Title: Drosophila melanogaster ATPsynbeta – ATP synthase subunit beta, mitochondrial [Q05825]

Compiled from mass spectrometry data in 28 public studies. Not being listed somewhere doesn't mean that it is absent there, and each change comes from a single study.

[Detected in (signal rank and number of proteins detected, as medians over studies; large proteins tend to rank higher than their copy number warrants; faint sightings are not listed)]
  flight muscle; #3 of 2200 (1 study)
  whole body; #5 of 1800 (3 studies, 3 to 5)
  head; #10 of 5300 (3 studies, 7 to 12)
  prepupa; #17 of 6900 (1 study)
  midgut; #10 of 1400 (3 studies, 1 to 10)
  female reproductive tract; #23 of 1700 (1 study)
  testis; #44 of 5700 (1 study)
  trachea; #19 of 700 (1 study)
  S2R+ cells; #59 of 4200 (1 study)
  male accessory gland; #36 of 1500 (1 study)
  larva; #83 of 5100 (2 studies, 15 to 150)
  S2 cells; #73 of 1400 (1 study)
  S2 cells (Drosophila melanogaster with Cricket paralysis virus); #56 of 750 (2 studies, 14 to 99)
  preblastoderm embryo extract; #850 of 2500 (1 study)

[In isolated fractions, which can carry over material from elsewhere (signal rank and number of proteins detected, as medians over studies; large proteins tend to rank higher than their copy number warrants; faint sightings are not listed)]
  brain, mitochondria; #3 of 2000 (1 study)
  Kc167 cells, nucleus; #10 of 3600 (1 study)
  L2-4 cells, membranes; #14 of 3900 (1 study)
  S2 cells, lipid droplets; #18 of 4100 (1 study)
  L2-4 cells, final pellet; #24 of 3300 (1 study)
  L2-4 cells, soluble nuclear extract; #57 of 3800 (1 study)
  L2-4 cells, chromatin; #71 of 3400 (1 study)
  ovarian somatic cells, chromatin; #59 of 690 (1 study)
  L2-4 cells, cytoplasm; #170 of 3300 (1 study)
  embryo, nucleus; #220 of 3600 (1 study)

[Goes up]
  dissected guts of adult male Drosophila melanogaster; P. entomophila infection (6 h) vs uninfected: 2.2× (n=5)
  dissected guts of adult male Drosophila melanogaster; P. entomophila infection (16 h) vs uninfected: 2.4× (n=5)
  dissected guts of adult female Drosophila melanogaster; P. entomophila infection (16 h) vs uninfected: 4× (n=5)

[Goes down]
  indirect flight muscles of adult Drosophila melanogaster; salm knockdown vs wild type: 2.1× (n=2)

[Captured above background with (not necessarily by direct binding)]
  NeutrAvidin pull-downs of biotinylated proteins from fat body of Drosophila melanogaster larvae 0 h after wing imaginal disc ablation; Golgi Mgat2-TurboID vs cytosolic V5-TurboID labeling: 2× (n=3)
  NeutrAvidin pull-downs of biotinylated proteins from fat body of Drosophila melanogaster larvae 0 h after wing imaginal disc ablation; ER BirA*G3-ER vs cytosolic V5-TurboID labeling: 2.3× (n=3)
  anti-FLAG pull-downs from Drosophila melanogaster OSCs expressing Shu-FLAG vs anti-FLAG pull-downs from Drosophila melanogaster OSCs expressing luciferase-FLAG; Shu-FLAG pull-down vs luciferase-FLAG pull-down: 2.1× (n=3)
  nucleic acid affinity pull-downs from lysates of whole Drosophila melanogaster flies; 5' triphosphate dsRNA vs 5' hydroxyl dsRNA: 3.6× (n=3)

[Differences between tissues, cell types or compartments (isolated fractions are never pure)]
  Drosophila melanogaster; jump muscle vs flight muscle: 9.2× lower (n=2)